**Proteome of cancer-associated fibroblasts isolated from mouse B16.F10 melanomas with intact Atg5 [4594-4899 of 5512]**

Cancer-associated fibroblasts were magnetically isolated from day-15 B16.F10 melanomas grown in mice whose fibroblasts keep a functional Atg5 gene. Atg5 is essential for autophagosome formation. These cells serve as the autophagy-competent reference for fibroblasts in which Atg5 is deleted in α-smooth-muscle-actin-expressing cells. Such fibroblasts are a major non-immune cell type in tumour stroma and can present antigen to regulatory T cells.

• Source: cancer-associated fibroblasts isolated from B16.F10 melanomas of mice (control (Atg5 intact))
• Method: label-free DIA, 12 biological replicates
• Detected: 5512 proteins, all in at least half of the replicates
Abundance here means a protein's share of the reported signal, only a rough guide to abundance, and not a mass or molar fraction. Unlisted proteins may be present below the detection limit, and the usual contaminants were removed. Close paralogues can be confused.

4594. Rbm33, RNA-binding protein 33: 11 ppm
4595. Recql, ATP-dependent DNA helicase Q1: 11 ppm
4596. Tnfrsf10b, Tumor necrosis factor receptor superfamily member 10B: 11 ppm
4597. Csnk1g2/Csnk1g3, Casein kinase I isoform gamma-2: 11 ppm
4598. Ddx25/Ddx19a, ATP-dependent RNA helicase DDX25: 11 ppm
4599. FRRS1, Ferric-chelate reductase 1: 11 ppm
4600. Sh3bgrl2, SH3 domain-binding glutamic acid-rich-like protein 2: 11 ppm
4601. Txnl4a, Thioredoxin-like protein 4A: 11 ppm
4602. Nudt4, Diphosphoinositol polyphosphate phosphohydrolase 2: 11 ppm
4603. Relb, Transcription factor RelB: 11 ppm
4604. Flcn, Folliculin: 11 ppm
4605. Racgap1, Rac GTPase-activating protein 1: 11 ppm
4606. Baiap2, BAR/IMD domain-containing adapter protein 2: 11 ppm
4607. Prune2, Protein prune homolog 2: 11 ppm
4608. Slc5a3, Sodium/myo-inositol cotransporter: 11 ppm
4609. Mgat5, Alpha-1,6-mannosylglycoprotein 6-beta-N-acetylglucosaminyltransferase A: 11 ppm
4610. Cep170b, Centrosomal protein of 170 kDa protein B: 11 ppm
4611. Reep4, Receptor expression-enhancing protein 4: 11 ppm
4612. Q8WUR0, Protein C19orf12 homolog: 11 ppm
4613. Ccdc91, Coiled-coil domain-containing protein 91: 11 ppm
4614. Glrx5, Glutaredoxin-related protein 5, mitochondrial: 11 ppm
4615. Ifrd2, Interferon-related developmental regulator 2: 11 ppm
4616. Mib1, E3 ubiquitin-protein ligase MIB1: 11 ppm
4617. Ankrd50, Ankyrin repeat domain 50: 11 ppm
4618. Ttf2, Transcription termination factor 2: 11 ppm
4619. Slmap, Sarcolemmal membrane-associated protein: 11 ppm
4620. Mkrn2, E3 ubiquitin-protein ligase makorin-2: 11 ppm
4621. Palm, Paralemmin-1: 11 ppm
4622. Fhip2a, FHF complex subunit HOOK interacting protein 2A: 11 ppm
4623. Kat8, Histone acetyltransferase KAT8: 11 ppm
4624. Dcun1d2, DCN1-like protein 2: 11 ppm
4625. P2rx7, P2X purinoceptor 7: 11 ppm
4626. Chmp7, Charged multivesicular body protein 7: 11 ppm
4627. Akap9, A-kinase anchor protein 9: 11 ppm
4628. Ggt7, Glutathione hydrolase 7: 11 ppm
4629. Fibp, Acidic fibroblast growth factor intracellular-binding protein: 11 ppm
4630. Polk, DNA polymerase kappa: 11 ppm
4631. Wipi1, WD repeat domain phosphoinositide-interacting protein 1: 11 ppm
4632. Ttyh2, Protein tweety homolog 2: 11 ppm
4633. Dock10, Dedicator of cytokinesis protein 10: 11 ppm
4634. Phc2, Polyhomeotic-like protein 2: 11 ppm
4635. Suds3, Sin3 histone deacetylase corepressor complex component SDS3: 11 ppm
4636. Tmem192, Transmembrane protein 192: 11 ppm
4637. Dffa, DNA fragmentation factor subunit alpha: 11 ppm
4638. Paxbp1, PAX3- and PAX7-binding protein 1: 11 ppm
4639. Leng1, Leukocyte receptor cluster member 1 homolog: 11 ppm
4640. Srfbp1, Serum response factor-binding protein 1: 11 ppm
4641. Def6, Differentially expressed in FDCP 6: 11 ppm
4642. Fam53b, Protein FAM53B: 11 ppm
4643. Pank4, 4'-phosphopantetheine phosphatase: 11 ppm
4644. Ets1, Protein C-ets-1: 11 ppm
4645. Wdr73, Integrator complex assembly factor WDR73: 11 ppm
4646. Gdap2, Ganglioside-induced differentiation-associated protein 2: 11 ppm
4647. Parp4, Protein mono-ADP-ribosyltransferase PARP4: 11 ppm
4648. Myh14, Myosin-14: 11 ppm
4649. Tprg1l, Tumor protein p63-regulated gene 1-like protein: 11 ppm
4650. Ppp4r3b, Serine/threonine-protein phosphatase 4 regulatory subunit 3B: 11 ppm
4651. Tmtc3, Protein O-mannosyl-transferase TMTC3: 11 ppm
4652. Trim3, Tripartite motif-containing protein 3: 11 ppm
4653. Incenp, Inner centromere protein: 11 ppm
4654. Ogfod1, Prolyl 3-hydroxylase OGFOD1: 11 ppm
4655. Mbp, Myelin basic protein: 11 ppm
4656. Met, Hepatocyte growth factor receptor: 11 ppm
4657. Lsm3, U6 snRNA-associated Sm-like protein LSm3: 10 ppm
4658. Fancd2, Fanconi anemia group D2 protein homolog: 10 ppm
4659. Pyroxd2, Pyridine nucleotide-disulfide oxidoreductase domain-containing protein 2: 10 ppm
4660. Cwc25, Pre-mRNA-splicing factor CWC25 homolog: 10 ppm
4661. Tut4, Terminal uridylyltransferase 4: 10 ppm
4662. Wwc2, Protein WWC2: 10 ppm
4663. Tasor, Protein TASOR: 10 ppm
4664. Ccdc50, Coiled-coil domain-containing protein 50: 10 ppm
4665. Trip10, Cdc42-interacting protein 4: 10 ppm
4666. Ptrhd1, Putative peptidyl-tRNA hydrolase PTRHD1: 10 ppm
4667. Fam98c, Family with sequence similarity 98, member C: 10 ppm
4668. Krt20/Krt16/Krt14/…, Keratin, type I cytoskeletal 20: 10 ppm
4669. Smarcd3, SWI/SNF-related matrix-associated actin-dependent regulator of chromatin subfamily D member 3: 10 ppm
4670. Dmxl1, DmX-like protein 1: 10 ppm
4671. Aamdc, Mth938 domain-containing protein: 10 ppm
4672. Chac2, Putative glutathione-specific gamma-glutamylcyclotransferase 2: 10 ppm
4673. Telo2, Telomere length regulation protein TEL2 homolog: 10 ppm
4674. Ccdc43, Coiled-coil domain-containing protein 43: 10 ppm
4675. Urb1, Nucleolar pre-ribosomal-associated protein 1: 10 ppm
4676. Pak3, Serine/threonine-protein kinase PAK 3: 10 ppm
4677. Cog8, Conserved oligomeric Golgi complex subunit 8: 10 ppm
4678. Slc38a10, Solute carrier family 38 member 10: 10 ppm
4679. Mindy4, Probable ubiquitin carboxyl-terminal hydrolase MINDY-4: 10 ppm
4680. Poglut3, Protein O-glucosyltransferase 3: 10 ppm
4681. Osbpl3, Oxysterol-binding protein-related protein 3: 10 ppm
4682. Kdm1b, Lysine-specific histone demethylase 1B: 10 ppm
4683. Mtnd4, NADH-ubiquinone oxidoreductase chain 4: 10 ppm
4684. Fnbp1, Formin-binding protein 1: 10 ppm
4685. Khdc4, KH homology domain-containing protein 4: 10 ppm
4686. Adam17, Disintegrin and metalloproteinase domain-containing protein 17: 10 ppm
4687. Ncor2, Nuclear receptor corepressor 2: 10 ppm
4688. Mff, Mitochondrial fission factor: 10 ppm
4689. B4galt7, Beta-1,4-galactosyltransferase 7: 10 ppm
4690. Plcg2, 1-phosphatidylinositol 4,5-bisphosphate phosphodiesterase gamma-2: 10 ppm
4691. Mettl3, N(6)-adenosine-methyltransferase catalytic subunit METTL3: 10 ppm
4692. Gid4, Glucose-induced degradation protein 4 homolog: 10 ppm
4693. Osbpl10, Oxysterol-binding protein-related protein 10: 10 ppm
4694. Pphln1, Periphilin-1: 10 ppm
4695. Syt4, Synaptotagmin-4: 10 ppm
4696. Crlf1, Cytokine receptor-like factor 1: 10 ppm
4697. Vps4a, Vacuolar protein sorting-associated protein 4A: 10 ppm
4698. Znf428, Zinc finger protein 428: 10 ppm
4699. Rap2a, Ras-related protein Rap-2a: 10 ppm
4700. Lrrc8a, Volume-regulated anion channel subunit LRRC8A: 10 ppm
4701. Taf9/Taf9b, Transcription initiation factor TFIID subunit 9: 10 ppm
4702. Eif4e3, Eukaryotic translation initiation factor 4E type 3: 10 ppm
4703. Ehmt1, Histone-lysine N-methyltransferase EHMT1: 10 ppm
4704. Papola, Poly(A) polymerase alpha: 10 ppm
4705. Ctu1, Cytoplasmic tRNA 2-thiolation protein 1: 10 ppm
4706. Zbtb8os, Protein archease: 10 ppm
4707. Ptpra, Receptor-type tyrosine-protein phosphatase alpha: 10 ppm
4708. Kif15, Kinesin-like protein KIF15: 10 ppm
4709. Nenf, Neudesin: 10 ppm
4710. Sts, Steryl-sulfatase: 10 ppm
4711. Ap4m1, AP-4 complex subunit mu-1: 9.9 ppm
4712. Lrrc57, Leucine-rich repeat-containing protein 57: 9.9 ppm
4713. Fsaf1, 40S small subunit processome assembly factor 1: 9.9 ppm
4714. Trim25, E3 ubiquitin/ISG15 ligase TRIM25: 9.9 ppm
4715. Pcnt, Pericentrin: 9.9 ppm
4716. Tlk1, Serine/threonine-protein kinase tousled-like 1: 9.9 ppm
4717. Eapp, E2F-associated phosphoprotein: 9.9 ppm
4718. Eml3, Echinoderm microtubule-associated protein-like 3: 9.9 ppm
4719. Rnft1, E3 ubiquitin-protein ligase RNFT1: 9.9 ppm
4720. Sun2, SUN domain-containing protein 2: 9.9 ppm
4721. Obscn, Obscurin: 9.9 ppm
4722. Atg2a, Autophagy-related protein 2 homolog A: 9.9 ppm
4723. Ptbp2, Polypyrimidine tract-binding protein 2: 9.8 ppm
4724. Uhrf1, E3 ubiquitin-protein ligase UHRF1: 9.8 ppm
4725. Med14, Mediator of RNA polymerase II transcription subunit 14: 9.8 ppm
4726. Colgalt1, Procollagen galactosyltransferase 1: 9.8 ppm
4727. Wwp2, NEDD4-like E3 ubiquitin-protein ligase WWP2: 9.8 ppm
4728. Cisd2, CDGSH iron-sulfur domain-containing protein 2: 9.8 ppm
4729. Gtf2b, Transcription initiation factor IIB: 9.8 ppm
4730. Rnaseh2a, Ribonuclease H2 subunit A: 9.8 ppm
4731. Cdk16/Cdk17, Cyclin-dependent kinase 16: 9.8 ppm
4732. Tbc1d23, TBC1 domain family member 23: 9.8 ppm
4733. Morc3, MORC family CW-type zinc finger protein 3: 9.8 ppm
4734. Rassf8, Ras association domain-containing protein 8: 9.8 ppm
4735. Cdc42bpa, Serine/threonine-protein kinase MRCK alpha: 9.7 ppm
4736. Srcap, Snf2-related CREBBP activator protein: 9.7 ppm
4737. Aftph, Aftiphilin: 9.7 ppm
4738. Rwdd1, RWD domain-containing protein 1: 9.7 ppm
4739. Bicd1, Protein bicaudal D homolog 1: 9.7 ppm
4740. Dmac2l, ATP synthase subunit s, mitochondrial: 9.7 ppm
4741. Zmym2, Zinc finger MYM-type protein 2: 9.7 ppm
4742. Mycbp, c-Myc-binding protein: 9.7 ppm
4743. Cp, Ceruloplasmin: 9.7 ppm
4744. Fdx1, Adrenodoxin, mitochondrial: 9.6 ppm
4745. Ptcd2, Pentatricopeptide repeat-containing protein 2, mitochondrial: 9.6 ppm
4746. Dcun1d5, DCN1-like protein 5: 9.6 ppm
4747. Pex5, Peroxisomal targeting signal 1 receptor: 9.6 ppm
4748. Lratd2, LRAT domain-containing 1: 9.6 ppm
4749. Cdk13, Cyclin-dependent kinase 13: 9.6 ppm
4750. Znf592, Zinc finger protein 592: 9.6 ppm
4751. Wdfy3, WD repeat and FYVE domain-containing protein 3: 9.6 ppm
4752. Fahd2a, Oxaloacetate tautomerase Fahd2a, mitochondrial: 9.6 ppm
4753. Plekhm1, Pleckstrin homology domain-containing family M member 1: 9.6 ppm
4754. Mttp, Microsomal triglyceride transfer protein large subunit: 9.6 ppm
4755. Ppp1r2, Protein phosphatase inhibitor 2: 9.6 ppm
4756. Lrch1, Leucine-rich repeat and calponin homology domain-containing protein 1: 9.6 ppm
4757. Ccdc88a, Girdin: 9.6 ppm
4758. Ttc21b, Tetratricopeptide repeat protein 21B: 9.6 ppm
4759. Pan2, PAN2-PAN3 deadenylation complex catalytic subunit Pan2: 9.5 ppm
4760. Lipt2, Octanoyl-[acyl-carrier-protein]:protein N-octanoyltransferase LIPT2, mitochondrial: 9.5 ppm
4761. Rab13, Ras-related protein Rab-13: 9.5 ppm
4762. Miga2, Mitoguardin 2: 9.5 ppm
4763. Camsap2, Calmodulin-regulated spectrin-associated protein 2: 9.5 ppm
4764. Arhgef25, Rho guanine nucleotide exchange factor 25: 9.5 ppm
4765. Xrcc4, DNA repair protein XRCC4: 9.5 ppm
4766. Cog7, Conserved oligomeric Golgi complex subunit 7: 9.5 ppm
4767. Loxl3, Lysyl oxidase homolog 3: 9.4 ppm
4768. Samd9l, Sterile alpha motif domain-containing protein 9-like: 9.4 ppm
4769. Ciao3, Cytosolic iron-sulfur assembly component 3: 9.4 ppm
4770. Rnf170, E3 ubiquitin-protein ligase RNF170: 9.4 ppm
4771. Ndufs6, NADH dehydrogenase [ubiquinone] iron-sulfur protein 6, mitochondrial: 9.4 ppm
4772. Rtf2, Replication termination factor 2: 9.4 ppm
4773. Bcas3, BCAS3 microtubule associated cell migration factor: 9.4 ppm
4774. Nmnat1, Nicotinamide/nicotinic acid mononucleotide adenylyltransferase 1: 9.4 ppm
4775. Grk6/Grk4/Grk5, G protein-coupled receptor kinase 6: 9.4 ppm
4776. Plscr3, Phospholipid scramblase 3: 9.4 ppm
4777. Etnk1, Ethanolamine kinase 1: 9.4 ppm
4778. Brs3, Bombesin receptor subtype-3: 9.4 ppm
4779. Mcrs1, Microspherule protein 1: 9.4 ppm
4780. Gosr2, Golgi SNAP receptor complex member 2: 9.4 ppm
4781. Trim33, E3 ubiquitin-protein ligase TRIM33: 9.4 ppm
4782. Mcm3ap, Germinal-center associated nuclear protein: 9.4 ppm
4783. Ino80, Chromatin-remodeling ATPase INO80: 9.4 ppm
4784. Natd1, Protein NATD1: 9.4 ppm
4785. Stat2, Signal transducer and activator of transcription 2: 9.4 ppm
4786. Coq7, NADPH-dependent 3-demethoxyubiquinone 3-hydroxylase, mitochondrial: 9.4 ppm
4787. Tsen34, tRNA-splicing endonuclease subunit Sen34: 9.4 ppm
4788. Ttc17, Tetratricopeptide repeat protein 17: 9.4 ppm
4789. Sytl4, Synaptotagmin-like protein 4: 9.3 ppm
4790. Tsc22d2, TSC22 domain family protein 2: 9.3 ppm
4791. Amfr, E3 ubiquitin-protein ligase AMFR: 9.3 ppm
4792. Klhl9, Kelch-like protein 9: 9.3 ppm
4793. Pex10, Peroxisome biogenesis factor 10: 9.3 ppm
4794. Rufy2, RUN and FYVE domain-containing protein 2: 9.3 ppm
4795. Atp1a4, Sodium/potassium-transporting ATPase subunit alpha-4: 9.3 ppm
4796. Mtg2, Mitochondrial ribosome-associated GTPase 2: 9.2 ppm
4797. Rap1gap, Rap1 GTPase-activating protein 1: 9.2 ppm
4798. Ntan1, Protein N-terminal asparagine amidohydrolase: 9.2 ppm
4799. Exog, Nuclease EXOG, mitochondrial: 9.2 ppm
4800. Wdr45b, WD repeat domain phosphoinositide-interacting protein 3: 9.2 ppm
4801. Rsrc1, Serine/Arginine-related protein 53: 9.2 ppm
4802. Ccdc51, Mitochondrial potassium channel: 9.2 ppm
4803. Dnase2, Deoxyribonuclease-2-alpha: 9.1 ppm
4804. Klhl42, Kelch-like protein 42: 9.1 ppm
4805. Ppm1l, Protein phosphatase 1L: 9.1 ppm
4806. Ercc2, General transcription and DNA repair factor IIH helicase subunit XPD: 9.1 ppm
4807. Tox4, TOX high mobility group box family member 4: 9.1 ppm
4808. Tsc22d4, TSC22 domain family protein 4: 9.1 ppm
4809. Mtrr, Methionine synthase reductase: 9.1 ppm
4810. Smad3, Mothers against decapentaplegic homolog 3: 9.1 ppm
4811. Letmd1, LETM1 domain-containing protein 1: 9.1 ppm
4812. Man1c1, alpha-1,2-Mannosidase: 9.1 ppm
4813. Pnkd, Probable thioesterase PNKD: 9.1 ppm
4814. Marveld1, MARVEL domain-containing protein 1: 9 ppm
4815. Dennd2b, DENN domain-containing protein 2B: 9 ppm
4816. Ccdc12, Coiled-coil domain-containing protein 12: 9 ppm
4817. Brox, BRO1 domain-containing protein BROX: 9 ppm
4818. Tdp2, Tyrosyl-DNA phosphodiesterase 2: 9 ppm
4819. Hectd4, HECT domain E3 ubiquitin protein ligase 4: 9 ppm
4820. Cept1, Choline/ethanolaminephosphotransferase 1: 9 ppm
4821. Actr5, Actin-related protein 5: 9 ppm
4822. Mrs2, Magnesium transporter MRS2 homolog, mitochondrial: 9 ppm
4823. Pzp, Pregnancy zone protein: 8.9 ppm
4824. Nsd2, Histone-lysine N-methyltransferase NSD2: 8.9 ppm
4825. Ttc9c, Tetratricopeptide repeat protein 9C: 8.9 ppm
4826. Abca7, ATP-binding cassette sub-family A member 7: 8.9 ppm
4827. ENSEMBL:ENSBTAP00000031360: 8.9 ppm
4828. Hcfc2, Host cell factor 2: 8.9 ppm
4829. Txndc9, Thioredoxin domain-containing protein 9: 8.9 ppm
4830. Fastkd2, FAST kinase domain-containing protein 2, mitochondrial: 8.9 ppm
4831. Ngdn, Neuroguidin: 8.9 ppm
4832. Mcc, Mutated in colorectal cancers: 8.9 ppm
4833. Ark2n, Protein ARK2N: 8.9 ppm
4834. Adamts1, A disintegrin and metalloproteinase with thrombospondin motifs 1: 8.9 ppm
4835. Med12, Mediator of RNA polymerase II transcription subunit 12: 8.9 ppm
4836. Golt1b, Vesicle transport protein GOT1B: 8.9 ppm
4837. Fahd1, Oxaloacetate tautomerase FAHD1, mitochondrial: 8.9 ppm
4838. Dnajc16, DnaJ homolog subfamily C member 16: 8.9 ppm
4839. Sgcb, Beta-sarcoglycan: 8.9 ppm
4840. Dph7, Diphthine methyltransferase: 8.8 ppm
4841. Ckap2, Cytoskeleton-associated protein 2: 8.8 ppm
4842. Mafg, Transcription factor MafG: 8.8 ppm
4843. Espl1, Separin: 8.8 ppm
4844. Tor1aip2, Torsin-1A-interacting protein 2: 8.8 ppm
4845. Spred1, Sprouty-related, EVH1 domain-containing protein 1: 8.8 ppm
4846. Stn1, CST complex subunit STN1: 8.8 ppm
4847. Hint3, Adenosine 5'-monophosphoramidase HINT3: 8.8 ppm
4848. Mtfr1l, Mitochondrial fission regulator 1-like: 8.8 ppm
4849. Pik3cd, Phosphatidylinositol 4,5-bisphosphate 3-kinase catalytic subunit delta isoform: 8.8 ppm
4850. Commd1, COMM domain-containing protein 1: 8.7 ppm
4851. Chd1l, Chromodomain-helicase-DNA-binding protein 1-like: 8.7 ppm
4852. Gpat4, Glycerol-3-phosphate acyltransferase 4: 8.7 ppm
4853. Atg16l1, Autophagy-related protein 16-1: 8.7 ppm
4854. Smyd2, N-lysine methyltransferase SMYD2: 8.7 ppm
4855. Chchd5, Coiled-coil-helix-coiled-coil-helix domain-containing protein 5: 8.7 ppm
4856. Fam118b, Protein FAM118B: 8.7 ppm
4857. Zc3h8, Zinc finger CCCH domain-containing protein 8: 8.7 ppm
4858. Crppa, D-ribitol-5-phosphate cytidylyltransferase: 8.7 ppm
4859. Top1mt, DNA topoisomerase I, mitochondrial: 8.7 ppm
4860. Med20, Mediator of RNA polymerase II transcription subunit 20: 8.6 ppm
4861. Slc39a10, Zinc transporter ZIP10: 8.6 ppm
4862. Gpn1, GPN-loop GTPase 1: 8.6 ppm
4863. Nbeal2, Neurobeachin-like protein 2: 8.6 ppm
4864. Ercc4, DNA repair endonuclease XPF: 8.6 ppm
4865. Mrpl17, Large ribosomal subunit protein bL17m: 8.6 ppm
4866. Arfgef3, Brefeldin A-inhibited guanine nucleotide-exchange protein 3: 8.6 ppm
4867. Rai1, Retinoic acid-induced protein 1: 8.6 ppm
4868. Entpd2, Ectonucleoside triphosphate diphosphohydrolase 2: 8.6 ppm
4869. Ttc27, Tetratricopeptide repeat protein 27: 8.6 ppm
4870. Inpp5k/Inpp5j, Inositol polyphosphate 5-phosphatase K: 8.6 ppm
4871. Tbrg1, Transforming growth factor beta regulator 1: 8.6 ppm
4872. Exoc6b, Exocyst complex component 6B: 8.6 ppm
4873. Syap1, Synapse-associated protein 1: 8.5 ppm
4874. Elf2, ETS-related transcription factor Elf-2: 8.5 ppm
4875. Tcf20, Transcription factor 20: 8.5 ppm
4876. Pik3cb, Phosphatidylinositol 4,5-bisphosphate 3-kinase catalytic subunit beta isoform: 8.5 ppm
4877. Mtmr9, Myotubularin-related protein 9: 8.5 ppm
4878. Antxr2, Anthrax toxin receptor 2: 8.5 ppm
4879. Hmgcr, 3-hydroxy-3-methylglutaryl-coenzyme A reductase: 8.5 ppm
4880. Hmmr, Hyaluronan mediated motility receptor: 8.5 ppm
4881. Rnf25, E3 ubiquitin-protein ligase RNF25: 8.5 ppm
4882. Rhoj, Rho-related GTP-binding protein RhoJ: 8.5 ppm
4883. DSCC1, Sister chromatid cohesion protein DCC1: 8.4 ppm
4884. Plekha2, Pleckstrin homology domain-containing family A member 2: 8.4 ppm
4885. Tp53inp2, Tumor protein p53-inducible nuclear protein 2: 8.4 ppm
4886. Gramd1a, Protein Aster-A: 8.4 ppm
4887. Ndst1, Bifunctional heparan sulfate N-deacetylase/N-sulfotransferase 1: 8.4 ppm
4888. Pard6g/Pard6b/Pard6a, Partitioning defective 6 homolog gamma: 8.4 ppm
4889. Eya3, Protein phosphatase EYA3: 8.4 ppm
4890. Epha3/Epha4/Epha5, Ephrin type-A receptor 3: 8.4 ppm
4891. Slc9a6, Sodium/hydrogen exchanger 6: 8.4 ppm
4892. Opa3, Optic atrophy 3 protein homolog: 8.4 ppm
4893. Gemin8, Gem-associated protein 8: 8.4 ppm
4894. Kbtbd2, Kelch repeat and BTB domain-containing protein 2: 8.4 ppm
4895. Ercc1, DNA excision repair protein ERCC-1: 8.4 ppm
4896. Chd1, Chromodomain-helicase-DNA-binding protein 1: 8.3 ppm
4897. Sde2, Splicing regulator SDE2: 8.3 ppm
4898. Arl2bp, ADP-ribosylation factor-like protein 2-binding protein: 8.3 ppm
4899. Dennd1a, DENN domain-containing protein 1A: 8.3 ppm